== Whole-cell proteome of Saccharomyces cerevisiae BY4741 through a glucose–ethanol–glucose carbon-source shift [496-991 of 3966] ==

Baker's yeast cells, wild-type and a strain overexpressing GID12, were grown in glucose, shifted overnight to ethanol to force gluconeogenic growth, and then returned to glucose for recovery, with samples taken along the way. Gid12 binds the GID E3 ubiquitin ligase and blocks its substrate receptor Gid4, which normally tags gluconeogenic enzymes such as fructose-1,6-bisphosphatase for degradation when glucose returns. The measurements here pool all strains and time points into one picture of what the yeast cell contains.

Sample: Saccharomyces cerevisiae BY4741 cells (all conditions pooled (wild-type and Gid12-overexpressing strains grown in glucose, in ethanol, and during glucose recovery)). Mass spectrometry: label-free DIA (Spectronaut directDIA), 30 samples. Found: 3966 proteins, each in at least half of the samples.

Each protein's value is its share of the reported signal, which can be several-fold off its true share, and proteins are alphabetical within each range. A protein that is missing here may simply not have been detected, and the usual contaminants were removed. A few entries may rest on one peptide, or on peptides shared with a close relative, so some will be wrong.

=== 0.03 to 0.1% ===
ARP2; CCT2; CDC33; CLU1; COP1; CPR6; CRP1; DCK1; ERV14; FPR4; INH1; NHP6A; NIP1; NUG1; RLI1; RPA190; RPA34.
RPL31A; SEC23; SSE2; TIF6; TRR1; VTC1; WWM1; YMR315W; YNL247W.

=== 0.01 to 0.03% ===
AAP1; ABF2; ACO2; ACP1; ADE1; ADE16; ADE2; ADE4; ADH5; ADH6; AGX1; AHA1; AIM17; AIM2; AIM29; AIM45; AIM9; AIP1; ALO1; ARA1.
ARC15; ARC18; ARC35; ARO1; ARO10; ARO2; ARO3; ARP3; ARX1; ASP1; ATG17; ATP14; ATP16; ATP17; ATP18; ATP19; AYR1; BBC1; BNA1; BRE5.
BRL1; BRX1; CAP1; CBC2; CBR1; CCP1; CCT5; CCT6; CCT7; CCT8; CDC1; CDC10; CDC12; CDC28; CDC3; CDC37; CGI121; CHA1; CIS3; CLC1.
COQ5; COX13; COX20; COX26; COX5A; COX6; COX9; CPR5; CPS1; CRC1; CRH1; CRM1; CRN1; CSR1; CTR1; CUB1; CUE5; CUP1-1/CUP1-2; CWP1; DAK1.
DBP3; DBP5; DBP6; DBP9; DCS1; DCS2; DDR48; DEF1; DHH1; DLD1; DNM1; DOP1; DPH5; DPH6; DRS1; DSK2; DUR1,2; DYS1; EBP2; EDE1.
EHT1; ELO2; ELP3; EMI2; EMP24; EMW1; EPL1; ERB1; ERG1; ERG2; ERG27; ERG6; ERG9; ERV25; ETR1; FBP1; FCY1; FLC2; FMP16; FPR2.
FRS2; FSF1; FSH1; GAS3; GCD7; GCN1; GCN20; GCS1; GCV1; GCV3; GDB1; GDH2; GDI1; GIS2; GLC3; GLC7; GLO3; GLR1; GLT1; GOR1.
GPD2; GPH1; GPX2; GRE3; GRX2; GSC2; GSF2; GSY2; GTT1; GUT2; HCH1; HCR1; HEL2; HEM13; HEM15; HEM3; HFM1; HIS1; HIS4; HMF1.
HMO1; HOM3; HPR1; HPT1; HRI1; HSP150; HSP42; HTS1; HXT3; HXT5; IDI1; ILV1; ILV6; INO1; KAP95; KES1; KIN4; KKQ8; KRE2; KRE33.
KRR1; KTR1; KTR3; LAP2; LAP3; LCP5; LEU1; LHP1; LSB3; LSG1; LSM6; LYS1; LYS2; MAE1; MAK21; MAM33; MAP1; MCK1; MCM3; MDM38.
MDN1; MDY2; MIS1; MIX17; MNN2; MPC54; MPS1; MRP8; MRT4; MSC1; MTC1; MTD1; MTR2; MVD1; MYO1; MYO5; NAP1; NCE103; NCL1; NCP1.
NHP2; NHP6B; NIC96; NIP7; NMD3; NOC2; NOG1; NOG2; NOP13; NOP15; NOP2; NOP4; NPA3; NPT1; NSP1; NTH1; NUP2; OM14; ORM1; OXP1.
PAA1; PAI3; PAN1; PCS60; PDR16; PDR5; PDX1; PET10; PET123; PFY1; PGA3; PGM1; PGS1; PHB1; PHB2; PHO84; PHO86; PHO91; PIM1; PKC1.
PMT1; PMT2; PMT4; PNC1; POL30; PPH22; PRB1; PRC1; PRE10; PRE2; PRE6; PRE7; PRE9; PRO2; PRP16; PRP43; PRS1; PRS3; PRS5; PRT1.
PSE1; PTC2; PTC3; PUB1; PUF3; PUF6; PUP1; PUP2; PWP1; PYC1; PYP1; QRI1; RAD23; RAD5; RAS2; RBG1; RBL2; REE1; RET2; RHO3.
RIB4; RIP1; RKI1; RLP24; RML2; RNA1; RPA135; RPA43; RPA49; RPB8; RPC10; RPE1; RPF2; RPG1; RPL14B; RPL33B; RPL36A; RPL9B; RPN1; RPN11.
RPN3; RPN6; RPN8; RPN9; RPO21; RPO31; RPS14B; RPT1; RPT3; RPT4; RPT5; RPT6; RRB1; RRP12; RRP5; RRS1; RSP5; RTC3; RVB1; RVB2.
RVS161; SAC1; SAM2; SAM4; SCD6; SCH9; SCL1; SCW4; SDH3; SEC13; SEC17; SEC21; SEC24; SEC27; SEC61; SEC63; SER1; SFA1; SFC1; SFH5.
SFM1; SGD1; SHB17; SHE10; SHR3; SIS1; SKP1; SLA2; SNQ2; SOL4; SPF1; SPT16; SPT6; SRM1; SRO9; SRP1; SRP40; SRP54; SRV2; SSA4.
SSH1; SSO2; SSP120; STE24; STF1; STH1; SUB1; SUI1; SUI2; SUP35; SUP45; SVF1; TAF14; TCB1; TCB3; THO1; TIM23; TIM44; TIM50; TIM8.
TIM9; TMA20; TMA22; TMA64; TOM1; TOM20; TOM22; TOM40; TOM70; TOS1; TPA1; TPD3; TPM2; TPS2; TRM1; TRP3; TRX3; TUP1; TY1A-DR2; UBC1.
UBX4; UGA1; UIP4; URA4; URA5; URA6; URA7; USO1; VMA5; VMA6; VMA7; VMA8; VPH1; VTC2; WBP1; YAP1; YAR1; YBR053C; YDL124W; YER156C.
YET1; YET3; YHM2; YHR202W; YIP3; YJL045W; YKE2; YKL065W-A; YKR018C; YKT6; YLR179C; YLR257W; YLR460C; YML131W; YMR027W; YMR099C; YMR196W; YNL208W; YPL225W; YPR010C-A.
YPR127W; YPT31; YPT52; YPT7; YRB1; YRB2; YSA1; YSY6; YTA12; ZWF1.